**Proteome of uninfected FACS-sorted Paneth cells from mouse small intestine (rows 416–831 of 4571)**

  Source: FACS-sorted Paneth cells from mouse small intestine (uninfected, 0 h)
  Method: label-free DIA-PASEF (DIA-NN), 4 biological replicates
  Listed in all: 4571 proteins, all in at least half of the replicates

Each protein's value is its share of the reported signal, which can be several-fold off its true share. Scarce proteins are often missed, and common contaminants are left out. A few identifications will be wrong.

rank	gene	accession	share (ppm)
416	Sec22b	O08547	400
417	Eif3b	Q8JZQ9	390
418	Eif3k	Q9DBZ5	390
419	Idh2	P54071	390
420	Gstt3	Q99L20	390
421	Gpd1	P13707	390
422	Cox6b1	P56391	390
423	Gpx2	Q9JHC0	390
424	Srsf3	P84104	390
425	Pgm3	Q9CYR6	390
426	Tspan8	Q8R3G9	390
427	Ptms	Q9D0J8	390
428	Cox7a2	P48771	380
429	Tars1	Q9D0R2	380
430	Adk	P55264	380
431	Cct8	P42932	380
432	Eif3g	Q9Z1D1	380
433	Pgrmc1	O55022	380
434	Syncrip	Q7TMK9	380
435	Alyref	O08583	380
436	Aldh18a1	Q9Z110	380
437	Tufm	Q8BFR5	370
438	Atp5pb	Q9CQQ7	370
439	Srp9	P49962	370
440	Sec13	Q9D1M0	370
441	Ufl1	Q8CCJ3	370
442	Mtarc2	Q922Q1	370
443	Odr4	Q4PJX1	360
444	St13	Q99L47	360
445	Dynll1	P63168	360
446	Erp29	P57759	360
447	Rheb	Q921J2	360
448	Srm	Q64674	360
449	Rbmxl1	Q91VM5	360
450	Copz1	P61924	360
451	Eif3j1	Q3UGC7	360
452	Tgm2	P21981	360
453	Rnh1	Q91VI7	350
454	Tmsb4x	P20065	350
455	Hadh	Q61425	350
456	Nono	Q99K48	350
457	Eif4e	P63073	350
458	Swap70	Q6A028	340
459	Ube2l3	P68037	340
460	Pgm2	Q7TSV4	340
461	Hadhb	Q99JY0	340
462	Suclg1	Q9WUM5	340
463	Aldh6a1	Q9EQ20	340
464	Atp5f1d	Q9D3D9	340
465	Rpl39	P62892	340
466	Ndrg1	Q62433	340
467	Sh3bgrl3	Q91VW3	340
468	Muc13	P19467	340
469	Uggt1	Q6P5E4	340
470	Srp54	P14576	340
471	Eif3l	Q8QZY1	330
472	Capza2	P47754	330
473	Eif2s3x	Q9Z0N1	330
474	Pdia2	D3Z6P0	330
475	Chga	P26339	330
476	Eif4g1	Q6NZJ6	330
477	Tmpo	Q61033	330
478	Pklr	P53657	330
479	Atp6v1e1	P50518	330
480	Nt5c	Q9JM14	330
481	Bcat2	O35855	330
482	Cyb5a	P56395	330
483	Anxa5	P48036	330
484	Sdf2l1	Q9ESP1	330
485	Serpinb6	Q60854	320
486	Uqcrfs1	Q9CR68	320
487	Idh3a	Q9D6R2	320
488	Prdx3	P20108	320
489	Mtpn	P62774	320
490	Arpc1b	Q9WV32	320
491	Tm9sf3	Q9ET30	320
492	Gars1	Q9CZD3	320
493	Sub1	P11031	320
494	Eif1a	Q60872	310
495	Uqcrc2	Q9DB77	310
496	Cdc42	P60766	310
497	Hnrnpd	Q60668	310
498	Dnajc8	Q6NZB0	310
499	Clta	O08585	310
500	Ddx39b	Q9Z1N5	310
501	Snf8	Q9CZ28	310
502	Fabp2	P55050	310
503	Hspa4	Q61316	310
504	Glud1	P26443	310
505	Ogdh	Q60597	310
506	Cct2	P80314	310
507	Ctnna1	P26231	300
508	Rnpep	Q8VCT3	300
509	Cct4	P80315	300
510	Dnajb11	Q99KV1	300
511	Pcbd1	P61458	300
512	Eif6	O55135	300
513	Capzb	P47757	300
514	Cct5	P80316	300
515	Capza1	P47753	300
516	Cyb5r3	Q9DCN2	300
517	Txnl1	Q8CDN6	290
518	Nucb2	P81117	290
519	Hdgf	P51859	290
520	Impa1	O55023	290
521	Mapk1	P63085	290
522	Abhd14b	Q8VCR7	290
523	Gnao1	P18872	290
524	Stip1	Q60864	290
525	Atp5pd	Q9DCX2	290
526	Sar1b	Q9CQC9	290
527	Txndc17	Q9CQM5	290
528	Tardbp	Q921F2	290
529	Magt1	Q9CQY5	290
530	Cct3	P80318	290
531	Ranbp1	P34022	290
532	Phb2	O35129	280
533	Sdha	Q8K2B3	280
534	Rps6ka3	P18654	280
535	Kars1	Q99MN1	280
536	Srsf7	Q8BL97	280
537	Gspt1	Q8R050	280
538	Atp5pf	P97450	280
539	Lima1	Q9ERG0	280
540	Tmem214	Q8BM55	280
541	Ufc1	Q9CR09	280
542	Mtatp8	P03930	280
543	Nln	Q91YP2	280
544	Gne	Q91WG8	280
545	Hsd17b12	O70503	280
546	Pnp	P23492	280
547	Phb1	P67778	280
548	Cyp2c40	P56657	280
549	Cdh17	Q9R100	280
550	Atic	Q9CWJ9	280
551	Gdpd1	Q9CRY7	280
552	Creld2	Q9CYA0	280
553	Tram1	Q91V04	280
554	Tm9sf2	P58021	280
555	Anxa2	P07356	270
556	Sdhb	Q9CQA3	270
557	Yars1	Q91WQ3	270
558	Atp5if1	O35143	270
559	Ola1	Q9CZ30	270
560	Suclg2	Q9Z2I8	270
561	Hadha	Q8BMS1	270
562	Hars1	Q61035	270
563	Ufm1	P61961	270
564	Etfb	Q9DCW4	270
565	Myo6	Q64331	270
566	Eif4h	Q9WUK2	270
567	Cap1	P40124	270
568	Irf3	P70671	270
569	Gnb2	P62880	270
570	Twf1	Q91YR1	270
571	Cdc123	Q8CII2	270
572	Uba5	Q8VE47	260
573	Edc4	Q3UJB9	260
574	Mpp7	Q8BVD5	260
575	Golm1	Q91XA2	260
576	Nsfl1c	Q9CZ44	260
577	Sh3bgrl	Q9JJU8	260
578	Eif3d	O70194	260
579	Lars1	Q8BMJ2	260
580	Sfxn1	Q99JR1	260
581	Hnrnph1	O35737	260
582	Acly	Q91V92	260
583	Cdv3	Q4VAA2	260
584	Bdh1	Q80XN0	260
585	Qdpr	Q8BVI4	260
586	Rab7a	P51150	260
587	Atp1b1	P14094	260
588	Acat1	Q8QZT1	260
589	Acadl	P51174	260
590	Atp6v1b2	P62814	260
591	Vat1	Q62465	260
592	Myo7b	Q99MZ6	260
593	Etfa	Q99LC5	260
594	Cct7	P80313	260
595	Rcn1	Q05186	250
596	Aifm1	Q9Z0X1	250
597	Reep5	Q60870	250
598	Ddx39a	Q8VDW0	250
599	Ctnnd1	P30999	250
600	Sacm1l	Q9EP69	250
601	Cltb	Q6IRU5	250
602	Lgals9	O08573	250
603	Rab1b	Q9D1G1	250
604	Hnrnpul2	Q00PI9	250
605	Tpd52	Q62393	250
606	Dhx9	O70133	250
607	Prdx5	P99029	240
608	Cox5b	P19536	240
609	Rtcb	Q99LF4	240
610	Farsa	Q8C0C7	240
611	Rap1b	Q99JI6	240
612	Galnt7	Q80VA0	240
613	Rcc2	Q8BK67	240
614	Bpnt1	Q9Z0S1	240
615	Gstm2	P15626	240
616	Nup98	Q6PFD9	240
617	Dynlrb1	P62627	240
618	Lman2	Q9DBH5	240
619	Rac1	P63001	240
620	Anxa7	Q07076	240
621	Arpc3	Q9JM76	240
622	Tmed4	Q8R1V4	240
623	Eif3f	Q9DCH4	240
624	Cbx3	P23198	240
625	Samhd1	Q60710	230
626	Rpl22l1	Q9D7S7	230
627	Eif4b	Q8BGD9	230
628	Lap3	Q9CPY7	230
629	Lbr	Q3U9G9	230
630	Acp1	Q9D358	230
631	Ndufs3	Q9DCT2	230
632	Magoh	P61327	230
633	Nudcd1	Q6PIP5	230
634	Galnt4	O08832	230
635	Nop58	Q6DFW4	230
636	Clic1	Q9Z1Q5	230
637	Tmed3	Q78IS1	230
638	Rad23b	P54728	230
639	Srpra	Q9DBG7	230
640	Wdr1	O88342	230
641	Tecr	Q9CY27	220
642	Dhrs7	Q9CXR1	220
643	Csnk2a1	Q60737	220
644	Mogs	Q80UM7	220
645	Nap1l4	Q78ZA7	220
646	Scin	Q60604	220
647	Sf3b2	Q3UJB0	220
648	Khdrbs1	Q60749	220
649	Psmd11	Q8BG32	220
650	Stt3b	Q3TDQ1	220
651	Preb	Q9WUQ2	220
652	Nmt1	O70310	220
653	Ndufa8	Q9DCJ5	220
654	Rab5c	P35278	220
655	Iars1	Q8BU30	220
656	Slc25a1	Q8JZU2	220
657	Immt	Q8CAQ8	220
658	Anxa13	Q99JG3	220
659	Pdha1	P35486	220
660	Uap1	Q91YN5	220
661	Fkbp3	Q62446	220
662	Psmc5	P62196	210
663	Uqcrc1	Q9CZ13	210
664	Ap1b1	O35643	210
665	Eef1e1	Q9D1M4	210
666	Farsb	Q9WUA2	210
667	Pycr2	Q922Q4	210
668	C2cd6	A0A5F8MPU3	210
669	Chdh	Q8BJ64	210
670	Psmc1	P62192	210
671	Mbnl2	Q8C181	210
672	Mvp	Q9EQK5	210
673	Lta4h	P24527	210
674	Rer1	Q9CQU3	210
675	Anxa11	P97384	210
676	Fam3d	P97805	210
677	Etf1	Q8BWY3	210
678	Snu13	Q9D0T1	210
679	Cbr1	P48758	210
680	Ctnnb1	Q02248	210
681	Mcm5	P49718	210
682	Cstb	Q62426	210
683	Cox4i1	P19783	210
684	Ssb	P32067	210
685	Mthfd1	Q922D8	210
686	Vamp3	P63024	210
687	Dync1h1	Q9JHU4	210
688	Cotl1	Q9CQI6	210
689	Cand1	Q6ZQ38	210
690	Alg5	Q9DB25	210
691	Aars1	Q8BGQ7	210
692	Rab18	P35293	210
693	Pdap1	Q3UHX2	210
694	Ide	Q9JHR7	200
695	Myo1a	O88329	200
696	Atp13a1	Q9EPE9	200
697	Mapk3	Q63844	200
698	Hid1	Q8R1F6	200
699	Tpm4	Q6IRU2	200
700	Eppk1	Q8R0W0	200
701	Sarnp	Q9D1J3	200
702	Grhpr	Q91Z53	200
703	S100a6	P14069	200
704	Cdk5rap3	Q99LM2	200
705	Aldh2	P47738	200
706	Dhx15	O35286	200
707	Skp1	Q9WTX5	200
708	Phgdh	Q61753	200
709	Pon3	Q62087	200
710	Srp14	P16254	200
711	Iqgap1	Q9JKF1	200
712	Prep	Q9QUR6	200
713	Abcf1	Q6P542	200
714	Vasp	P70460	200
715	Bag6	Q9Z1R2	200
716	Khsrp	Q3U0V1	200
717	C1qbp	O35658	200
718	U2af1	Q9D883	200
719	Gmppa	Q922H4	200
720	Dld	O08749	200
721	Rbbp4	Q60972	200
722	Ddx3y	Q62095	200
723	Rab10	P61027	200
724	Tjp1	P39447	200
725	Gpi	P06745	200
726	Fh	P97807	190
727	Banf1	O54962	190
728	Pnliprp2	P17892	190
729	Aco1	P28271	190
730	Sf3b3	Q921M3	190
731	Ppp2r1a	Q76MZ3	190
732	Man2a1	P27046	190
733	Dnttip2	Q8R2M2	190
734	Atp6v1a	P50516	190
735	Ang	P21570	190
736	Lmnb2	P21619	190
737	Elavl1	P70372	190
738	Coro1b	Q9WUM3	190
739	Slc38a10	Q5I012	190
740	Aldh3a2	P47740	190
741	Acsl1	P41216	190
742	Arhgap1	Q5FWK3	190
743	Sec62	Q8BU14	190
744	Qars1	Q8BML9	190
745	Dclk1	Q9JLM8	190
746	Dlst	Q9D2G2	190
747	Pnpo	Q91XF0	190
748	Atp5f1e	P56382	190
749	Cenpv	Q9CXS4	190
750	Atp5mf	P56135	190
751	Ube2e1	P52482	190
752	Chmp4b	Q9D8B3	190
753	Cnbp	P53996	190
754	Npepps	Q11011	190
755	Anp32b	Q9EST5	190
756	Lamp2	P17047	180
757	Nutf2	P61971	180
758	P01878	P01878	180
759	Btf3	Q64152	180
760	Carhsp1	Q9CR86	180
761	Trim28	Q62318	180
762	Hmga1	P17095	180
763	Wasf2	Q8BH43	180
764	Sel1l	Q9Z2G6	180
765	Acy1	Q99JW2	180
766	Mtco2	P00405	180
767	Caprin1	Q60865	180
768	Pgls	Q9CQ60	180
769	Cdipt	Q8VDP6	180
770	Fndc3a	Q8BX90	180
771	Ctsb	P10605	180
772	Tmx1	Q8VBT0	180
773	Fus	P56959	180
774	Psma7	Q9Z2U0	180
775	Pdhb	Q9D051	180
776	Calu	O35887	180
777	Nedd4	P46935	180
778	Glul	P15105	180
779	Naxd	Q9CZ42	180
780	Nucks1	Q80XU3	180
781	Atox1	O08997	180
782	Lrrc47	Q505F5	180
783	Adrm1	Q9JKV1	170
784	Rps6ka1	P18653	170
785	Psmc3	O88685	170
786	Mtdh	Q80WJ7	170
787	Scamp1	Q8K021	170
788	Glb1	P23780	170
789	Dpp3	Q99KK7	170
790	Rab25	Q9WTL2	170
791	Rbm14	Q8C2Q3	170
792	Dnaja1	P63037	170
793	Psmd3	P14685	170
794	Snrpa	Q62189	170
795	Sltm	Q8CH25	170
796	Psmc6	P62334	170
797	Cdc37	Q61081	170
798	Slc12a2	P55012	170
799	Psma1	Q9R1P4	170
800	Akr1c13	Q8VC28	170
801	Txndc12	Q9CQU0	170
802	Hprt1	P00493	170
803	Lypla1	P97823	170
804	G3bp1	P97855	170
805	Mesd	Q9ERE7	170
806	Chchd3	Q9CRB9	170
807	Dnaja2	Q9QYJ0	170
808	Stmn1	P54227	170
809	Arpc5	Q9CPW4	170
810	Cndp2	Q9D1A2	170
811	Ctsd	P18242	170
812	Inpp5f	Q8CDA1	160
813	Ak3	Q9WTP7	160
814	Pof1b	Q8K4L4	160
815	Ppp2cb	P62715	160
816	Eif3m	Q99JX4	160
817	Pfas	Q5SUR0	160
818	Rtn3	Q9ES97	160
819	Mtap	Q9CQ65	160
820	Acbd3	Q8BMP6	160
821	Sf3b5	Q923D4	160
822	Eif2a	Q8BJW6	160
823	Glod4	Q9CPV4	160
824	Gosr2	O35166	160
825	Slc35a2	Q9R0M8	160
826	Vamp8	O70404	160
827	Larp4	Q8BWW4	160
828	Ctsa	P16675	160
829	Arfip1	G5E8V9	160
830	Ndufs1	Q91VD9	160
831	Mars1	Q68FL6	160